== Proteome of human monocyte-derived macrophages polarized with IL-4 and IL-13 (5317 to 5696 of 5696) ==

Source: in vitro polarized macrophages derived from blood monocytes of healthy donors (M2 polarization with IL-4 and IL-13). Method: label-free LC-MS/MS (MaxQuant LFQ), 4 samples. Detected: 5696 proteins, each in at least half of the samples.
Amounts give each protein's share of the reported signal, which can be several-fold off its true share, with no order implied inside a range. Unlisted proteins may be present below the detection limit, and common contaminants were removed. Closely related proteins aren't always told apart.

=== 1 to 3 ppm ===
Arf-GAP domain and FG repeat-containing protein 2 (AGFG2); RNA demethylase ALKBH5 (ALKBH5); Anaphase-promoting complex subunit 1 (ANAPC1); Ankyrin repeat and IBR domain-containing protein 1 (ANKIB1); AP-4 complex subunit epsilon-1 (AP4E1); ATPase family AAA domain-containing protein 2B (ATAD2B); Bromodomain adjacent to zinc finger domain protein 2A (BAZ2A); Apoptosis facilitator Bcl-2-like protein 14 (BCL2L14); BET1-like protein (BET1L); Splicing factor C9orf78 (C9orf78).
Calcium/calmodulin-dependent protein kinase kinase 2 (CAMKK2); Coiled-coil domain-containing protein 28A (CCDC28A); C-C motif chemokine 15 (CCL15); Cytochrome P450 4V2 (CYP4V2); ATP-dependent RNA helicase DDX19B (DDX19B/DDX19A); DENN domain-containing protein 3 (DENND3); ATP-dependent RNA helicase DHX8 (DHX8); Uncharacterized protein FAM241A (FAM241A); F-box only protein 22 (FBXO22); F-box only protein 3 (FBXO3).
Gigaxonin (GAN); Integral membrane protein GPR180 (GPR180); E3 ubiquitin-protein ligase HACE1 (HACE1); Sickle tail protein homolog (KIAA1217); Lethal(2) giant larvae protein homolog 1 (LLGL1); Volume-regulated anion channel subunit LRRC8D (LRRC8D); Glycoprotein endo-alpha-1,2-mannosidase (MANEA); Mitogen-activated protein kinase 7 (MAPK7); Mediator of RNA polymerase II transcription subunit 23 (MED23); Mediator of RNA polymerase II transcription subunit 24 (MED24).
Mediator of RNA polymerase II transcription subunit 4 (MED4); Mitotic deacetylase-associated SANT domain protein (MIDEAS); MOB kinase activator 3C (MOB3C); Large ribosomal subunit protein bL20m (MRPL20); Protein NDRG2 (NDRG2); Nestin (NES); 1-phosphatidylinositol 4,5-bisphosphate phosphodiesterase delta-1 (PLCD1); GDP-fucose protein O-fucosyltransferase 2 (POFUT2); DNA polymerase delta subunit 2 (POLD2); DNA-directed RNA polymerase I subunit RPA43 (POLR1F).
Ral GTPase-activating protein subunit alpha-1 (RALGAPA1); Ras guanyl-releasing protein 3 (RASGRP3); RNA 3'-terminal phosphate cyclase-like protein (RCL1); Ras and Rab interactor 2 (RIN2); Large ribosomal subunit protein eL37 (RPL37); Ribosomal RNA-processing protein 7 homolog A (RRP7A); SAM and SH3 domain-containing protein 1 (SASH1); Myotubularin-related protein 13 (SBF2); SLAM family member 7 (SLAMF7); Smad nuclear-interacting protein 1 (SNIP1).
Sorting nexin-33 (SNX33); Spermatogenesis-associated protein 20 (SPATA20); Msx2-interacting protein (SPEN); STING ER exit protein (STEEP1); SURP and G-patch domain-containing protein 2 (SUGP2); Transcription initiation factor TFIID subunit 6 (TAF6); Transcription initiation factor TFIID subunit 9 (TAF9/TAF9B); Transport and Golgi organization protein 6 homolog (TANGO6); Dimethyladenosine transferase 2, mitochondrial (TFB2M); Transducin-like enhancer protein 3 (TLE3).
E3 ubiquitin-protein ligase UBR3 (UBR3); UDP-glucuronic acid decarboxylase 1 (UXS1); GATOR2 complex protein WDR59 (WDR59); Zinc finger and BTB domain-containing protein 7B (ZBTB7B); Zinc finger TRAF-type-containing protein 1 (ZFTRAF1); Zinc finger protein 687 (ZNF687).

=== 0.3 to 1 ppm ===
Protein AATF (AATF); ATP-binding cassette sub-family C member 5 (ABCC5); Actin-related protein 8 (ACTR8); Disintegrin and metalloproteinase domain-containing protein 8 (ADAM8); AarF domain-containing protein kinase 1 (ADCK1); 1-acyl-sn-glycerol-3-phosphate acyltransferase alpha (AGPAT1); AP-4 complex subunit sigma-1 (AP4S1); DNA dC->dU-editing enzyme APOBEC-3F (APOBEC3F); AT-rich interactive domain-containing protein 4B (ARID4B); Protein ARK2N (ARK2N); Autophagy-related protein 2 homolog A (ATG2A); N-acetyllactosaminide beta-1,3-N-acetylglucosaminyltransferase 2 (B3GNT2); Beta-1,4-galactosyltransferase 3 (B4GALT3); Beta-1,4-galactosyltransferase 7 (B4GALT7); Transcription regulator protein BACH1 (BACH1); B-cell lymphoma 3 protein (BCL3); Protein Njmu-R1 (C17orf75); UPF0688 protein C1orf174 (C1orf174); UPF0489 protein C5orf22 (C5orf22); Calcium-binding protein 39-like (CAB39L); Splicing factor Cactin (CACTIN); Calcium homeostasis modulator protein 2 (CALHM2); Cas scaffolding protein family member 4 (CASS4); E3 ubiquitin-protein ligase CBL-B (CBLB); Coiled-coil domain-containing protein 88B (CCDC88B); Cyclin-D1-binding protein 1 (CCNDBP1); Cyclin-H (CCNH); CD226 antigen (CD226); Complement decay-accelerating factor (CD55).
Cyclin-dependent kinase 6 (CDK6); Cyclin-dependent kinase inhibitor 1 (CDKN1A); CCAAT/enhancer-binding protein beta (CEBPB); Major centromere autoantigen B (CENPB); Cilia- and flagella-associated protein 298 (CFAP298); Craniofacial development protein 1 (CFDP1); Serine/threonine-protein kinase Chk2 (CHEK2); Chondroitin sulfate glucuronyltransferase (CHPF2); CLK4-associating serine/arginine rich protein (CLASRP); C-type lectin domain family 5 member A (CLEC5A); Nuclear envelope phosphatase-regulatory subunit 1 (CNEP1R1); Peroxisomal carnitine O-octanoyltransferase (CROT); Cytoplasmic FMR1-interacting protein 2 (CYFIP2); m7GpppN-mRNA hydrolase (DCP2); DENN domain-containing protein 1B (DENND1B); C-myc promoter-binding protein (DENND4A); DENN domain-containing protein 5A (DENND5A); Decreased expression in renal and prostate cancer protein (DERPC); Microprocessor complex subunit DGCR8 (DGCR8); Disco-interacting protein 2 homolog A (DIP2A); DnaJ homolog subfamily C member 16 (DNAJC16); Diphthine--ammonia ligase (DPH6); Segment polarity protein dishevelled homolog DVL-3 (DVL3/DVL2); Interleukin-27 subunit beta (EBI3); E3 SUMO-protein ligase EGR2 (EGR2); Histone-lysine N-methyltransferase EHMT2 (EHMT2); eIF-2-alpha kinase GCN2 (EIF2AK4); Very long chain fatty acid elongase 7 (ELOVL7); Epithelial-stromal interaction protein 1 (EPSTI1).
Endoplasmic reticulum aminopeptidase 2 (ERAP2); Protein phosphatase EYA3 (EYA3); Fas apoptotic inhibitory molecule 1 (FAIM); Glycosaminoglycan xylosylkinase (FAM20B); Extracellular serine/threonine protein kinase FAM20C (FAM20C); Protein FAM234A (FAM234A); Protein FAM32A (FAM32A); FERM, ARHGEF and pleckstrin domain-containing protein 1 (FARP1); Phenylalanine--tRNA ligase, mitochondrial (FARS2); F-box/SPRY domain-containing protein 1 (FBXO45); Four and a half LIM domains protein 1 (FHL1); Fibronectin (FN1); Glutamyl-tRNA(Gln) amidotransferase subunit B, mitochondrial (GATB); GTPase IMAP family member 2 (GIMAP2); GTPase IMAP family member 7 (GIMAP7); Beta-galactosidase-1-like protein (GLB1L); D-glucuronyl C5-epimerase (GLCE); Glomulin (GLMN); Glycosyltransferase 8 domain-containing protein 1 (GLT8D1); Glycerol-3-phosphate dehydrogenase [NAD(+)], cytoplasmic (GPD1); G-protein coupled receptor 183 (GPR183); G-protein coupled receptor 84 (GPR84); General transcription factor IIH subunit 2-like protein (GTF2H2C/GTF2H2); GTP-binding protein 10 (GTPBP10); GTP-binding protein 2 (GTPBP2); Hydroxyacylglutathione hydrolase-like protein (HAGHL); Probable helicase with zinc finger domain (HELZ); 3'-5' exoribonuclease HELZ2 (HELZ2); Hexosaminidase D (HEXD).
Protein HIRA (HIRA); Iron-sulfur cluster co-chaperone protein HscB (HSCB); Indoleamine 2,3-dioxygenase 1 (IDO1); Interferon-induced protein 44 (IFI44); Inhibitor of nuclear factor kappa-B kinase subunit epsilon (IKBKE); Integrator complex subunit 12 (INTS12); Inositol hexakisphosphate kinase 1 (IP6K1); Iron-sulfur cluster assembly 1 homolog, mitochondrial (ISCA1); Interferon-stimulated gene 20 kDa protein (ISG20); Calcium-activated potassium channel subunit alpha-1 (KCNMA1); Protein KHNYN (KHNYN); Kelch domain-containing protein 3 (KLHDC3); Kelch-like protein 22 (KLHL22); Protein KTI12 homolog (KTI12); LETM1 domain-containing protein 1 (LETMD1); Lipase maturation factor 1 (LMF1); Lon protease homolog 2, peroxisomal (LONP2); Phosphatidate phosphatase LPIN1 (LPIN1); LYR motif-containing protein 4 (LYRM4); Macoilin (MACO1); Transcription factor MafF (MAFF); Mitogen-activated protein kinase kinase kinase 3 (MAP3K3); Mitogen-activated protein kinase kinase kinase 6 (MAP3K6); Mitogen-activated protein kinase 10 (MAPK10); Membrane-bound glycerophospholipid O-acyltransferase 1 (MBOAT1); Myocyte-specific enhancer factor 2D (MEF2D); Pyrin (MEFV); Malignant fibrous histiocytoma-amplified sequence 1 (MFHAS1); E3 ubiquitin-protein ligase MIB1 (MIB1).
MICAL-like protein 2 (MICALL2); Ubiquitin carboxyl-terminal hydrolase MINDY-1 (MINDY1); MIT domain-containing protein 1 (MITD1); E3 ubiquitin-protein ligase makorin-1 (MKRN1); Protein AF-17 (MLLT6); Max-binding protein MNT (MNT); Myeloperoxidase (MPO); DNA mismatch repair protein Msh6 (MSH6); Cytochrome b (MT-CYB); Metallothionein-1E (MT1E); Methionyl-tRNA formyltransferase, mitochondrial (MTFMT); N-alpha-acetyltransferase 30 (NAA30); Beta-soluble NSF attachment protein (NAPB); Next to BRCA1 gene 1 protein (NBR1); Condensin complex subunit 2 (NCAPH); Nuclear receptor coactivator 4 (NCOA4); Natural cytotoxicity triggering receptor 3 ligand 1 (NCR3LG1); Nuclear factor related to kappa-B-binding protein (NFRKB); Ninein (NIN); NF-kappa-B-activating protein (NKAP/NKAPL); 28S rRNA (cytosine-C(5))-methyltransferase (NSUN5); 5'-nucleotidase domain-containing protein 2 (NT5DC2); NAD-capped RNA hydrolase NUDT12 (NUDT12); NTF2-related export protein 2 (NXT2/NXT1); ORM1-like protein 1 (ORMDL1); Poly(ADP-ribose) glycohydrolase (PARG); Peroxisomal membrane protein PEX13 (PEX13); Peroxisomal targeting signal 1 receptor (PEX5); Phagosome assembly factor 1 (PHAF1).
PHD finger protein 10 (PHF10); PHD finger protein 14 (PHF14); PHD finger protein 20-like protein 1 (PHF20L1); PHD finger protein 3 (PHF3); Pleckstrin homology-like domain family B member 3 (PHLDB3); Phytanoyl-CoA dioxygenase, peroxisomal (PHYH); Phosphoinositide 3-kinase regulatory subunit 6 (PIK3R6); E3 ubiquitin-protein ligase Praja-2 (PJA2); Cytosolic phospholipase A2 beta (PLA2G4B/JMJD7); Inactive phospholipase C-like protein 1 (PLCL1); Patatin-like phospholipase domain-containing protein 4 (PNPLA4); Ribonuclease P protein subunit p20 (POP7); POU domain, class 2, transcription factor 1 (POU2F1/POU2F2); Protein phosphatase 1 regulatory subunit 14A (PPP1R14A); 5'-AMP-activated protein kinase subunit beta-2 (PRKAB2); 5'-AMP-activated protein kinase subunit gamma-2 (PRKAG2); Protein kinase C iota type (PRKCI); Pre-mRNA-splicing factor 18 (PRPF18); Ras-related protein Rab-33A (RAB33A); Ras-related protein Rab-44 (RAB44); Ran-binding protein 6 (RANBP6); Rap guanine nucleotide exchange factor 6 (RAPGEF6); Ribokinase (RBKS); RNA-binding motif protein, X-linked 2 (RBMX2); Retinol dehydrogenase 10 (RDH10); Replication factor C subunit 4 (RFC4); Replication factor C subunit 5 (RFC5); RAB6A-GEF complex partner protein 2 (RGP1); Regulator of G-protein signaling 12 (RGS12).
Rhomboid-related protein 4 (RHBDD1); Serine/threonine-protein kinase RIO3 (RIOK3); RING finger protein 11 (RNF11); E3 ubiquitin-protein ligase RNF139 (RNF139); E3 ubiquitin-protein ligase RNF25 (RNF25); E3 ubiquitin-protein ligase RNF5 (RNF5); E3 ubiquitin-protein ligase RNFT1 (RNFT1); Regulation of nuclear pre-mRNA domain-containing protein 1A (RPRD1A); RRP15-like protein (RRP15); RING finger and SPRY domain-containing protein 1 (RSPRY1); Runt-related transcription factor 1 (RUNX1); Protein S100-A13 (S100A13); Syndecan-2 (SDC2); Splicing regulator SDE2 (SDE2); Semaphorin-4D (SEMA4D); Sentrin-specific protease 3 (SENP3); Sestrin-2 (SESN2); Histone-lysine N-methyltransferase SETD1A (SETD1A); Splicing factor, suppressor of white-apricot homolog (SFSWAP); Mitochondrial basic amino acids transporter (SLC25A29); Equilibrative nucleoside transporter 1 (SLC29A1); Adenosine 3'-phospho 5'-phosphosulfate transporter 2 (SLC35B3); Glucose-6-phosphate exchanger SLC37A4 (SLC37A4); Sodium/hydrogen exchanger 7 (SLC9A7); SWI/SNF-related matrix-associated actin-dependent regulator of chromatin subfamily A containing DEAD/H box 1 (SMARCAD1); Telomerase-binding protein EST1A (SMG6); Nonsense-mediated mRNA decay factor SMG7 (SMG7); Cyclic GMP-AMP phosphodiesterase SMPDL3A (SMPDL3A); Sp110 nuclear body protein (SP110).
SPARC (SPARC); Cytospin-A (SPECC1L); Sphingosine kinase 1 (SPHK1); Osteopontin (SPP1); SRSF protein kinase 1 (SRPK1); Metalloreductase STEAP4 (STEAP4); Syntaxin-2 (STX2); Syntaxin-binding protein 1 (STXBP1); Extracellular sulfatase Sulf-2 (SULF2); Supervillin (SVIL); Pre-mRNA-splicing factor SYF2 (SYF2); Transcription initiation factor TFIID subunit 4 (TAF4); tRNA (guanosine(18)-2'-O)-methyltransferase TARBP1 (TARBP1); Tax1-binding protein 1 (TAX1BP1); TBC1 domain family member 8 (TBC1D8); Tubulin-specific chaperone cofactor E-like protein (TBCEL); Transcription elongation factor A protein-like 1 (TCEAL1); Transcription elongation factor A protein-like 4 (TCEAL4); Tyrosyl-DNA phosphodiesterase 1 (TDP1); THAP domain-containing protein 11 (THAP11); Probable tRNA(His) guanylyltransferase (THG1L); TRAF-interacting protein with FHA domain-containing protein B (TIFAB); Transmembrane channel-like protein 8 (TMC8); Transmembrane protein 131 (TMEM131); Transmembrane protein 135 (TMEM135); Transmembrane protein 160 (TMEM160); Transmembrane protein 161B (TMEM161B); Endosomal/lysosomal proton channel TMEM175 (TMEM175); Transmembrane protein 186 (TMEM186).
Transmembrane protein 35B (TMEM35B); Tropomodulin-2 (TMOD2); Tumor necrosis factor alpha-induced protein 3 (TNFAIP3); Tumor necrosis factor receptor superfamily member 1B (TNFRSF1B); Transcription intermediary factor 1-alpha (TRIM24); Zinc finger protein RFP (TRIM27); Tripartite motif-containing protein 5 (TRIM5); Ubiquitin-conjugating enzyme E2 B (UBE2B); Ubiquitin-conjugating enzyme E2 E1 (UBE2E1); Ubiquitin domain-containing protein UBFD1 (UBFD1); Uridine-cytidine kinase 1 (UCK1); UBAP1-MVB12-associated (UMA)-domain containing protein 1 (UMAD1); Intermembrane lipid transfer protein VPS13A (VPS13A); Vacuolar protein sorting-associated protein 37C (VPS37C); Serine/threonine-protein kinase VRK3 (VRK3); Actin nucleation-promoting factor WASL (WASL); WW domain-binding protein 4 (WBP4); ATPase WRNIP1 (WRNIP1); XIAP-associated factor 1 (XAF1); Xin actin-binding repeat-containing protein 1 (XIRP1); Xaa-Pro aminopeptidase 3 (XPNPEP3); Z-DNA-binding protein 1 (ZBP1); Zinc finger and BTB domain-containing protein 1 (ZBTB1); Palmitoyltransferase ZDHHC18 (ZDHHC18); Palmitoyltransferase ZDHHC21 (ZDHHC21); Palmitoyltransferase ZDHHC3 (ZDHHC3); Zinc finger X-chromosomal protein (ZFX/ZFY); Zinc finger MYM-type protein 3 (ZMYM3); Zinc finger protein 143 (ZNF143).
Zinc finger protein 148 (ZNF148); Zinc finger protein 706 (ZNF706).

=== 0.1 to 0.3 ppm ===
ATP-binding cassette sub-family C member 10 (ABCC10); Ankyrin repeat domain-containing protein 22 (ANKRD22); Butyrophilin subfamily 3 member A3 (BTN3A3/BTN3A1/BTN3A2); Cyclin-dependent kinase 13 (CDK13); Centrosomal protein of 135 kDa (CEP135); Cap-specific mRNA (nucleoside-2'-O-)-methyltransferase 2 (CMTR2); mRNA-decapping enzyme 1B (DCP1B); Probable ATP-dependent RNA helicase DDX60-like (DDX60L); DNA (cytosine-5)-methyltransferase 3A (DNMT3A); Evolutionarily conserved signaling intermediate in Toll pathway, mitochondrial (ECSIT); DNA excision repair protein ERCC-5 (ERCC5); Granzyme H (GZMH); HLA class I histocompatibility antigen, alpha chain F (HLA-F); Putative monooxygenase p33MONOX (KIAA1191); Mitochondrial assembly of ribosomal large subunit protein 1 (MALSU1); Microtubule-associated serine/threonine-protein kinase 3 (MAST3/MAST2); DNA replication licensing factor MCM3 (MCM3); DNA replication licensing factor MCM4 (MCM4); Mediator of RNA polymerase II transcription subunit 6 (MED6); Mitochondrial genome maintenance exonuclease 1 (MGME1); RNA-binding protein Musashi homolog 2 (MSI2).
GATOR1 complex protein NPRL2 (NPRL2); Nuclear receptor subfamily 4 group A member 3 (NR4A3); Oxidoreductase NAD-binding domain-containing protein 1 (OXNAD1); CDP-diacylglycerol--glycerol-3-phosphate 3-phosphatidyltransferase, mitochondrial (PGS1); Pleckstrin homology-like domain family B member 1 (PHLDB1); Serine/threonine-protein kinase D2 (PRKD2); Rap1 GTPase-activating protein 1 (RAP1GAP); Ras association domain-containing protein 5 (RASSF5); Guanine nucleotide exchange factor subunit RIC1 (RIC1); mRNA-capping enzyme (RNGTT); Solute carrier family 12 member 4 (SLC12A4); Monocarboxylate transporter 10 (SLC16A10); Sodium-dependent multivitamin transporter (SLC5A6); Sodium- and chloride-dependent betaine transporter (SLC6A12); Structural maintenance of chromosomes protein 4 (SMC4); Survival motor neuron protein (SMN1); Trichohyalin (TCHH); TGF-beta receptor type-1 (TGFBR1); Transmembrane protein 51 (TMEM51); Trinucleotide repeat-containing gene 6B protein (TNRC6B); TPR and ankyrin repeat-containing protein 1 (TRANK1).
TELO2-interacting protein 1 homolog (TTI1); BRCA1-A complex subunit RAP80 (UIMC1); Ubiquitin carboxyl-terminal hydrolase 40 (USP40).

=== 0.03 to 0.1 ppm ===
Lysosomal cobalamin transporter ABCD4 (ABCD4); Bromodomain-containing protein 7 (BRD7); Cyclin-T1 (CCNT1); Sarcosine dehydrogenase, mitochondrial (SARDH).

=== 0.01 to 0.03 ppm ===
Calcium homeostasis modulator protein 6 (CALHM6); F-box only protein 50 (NCCRP1).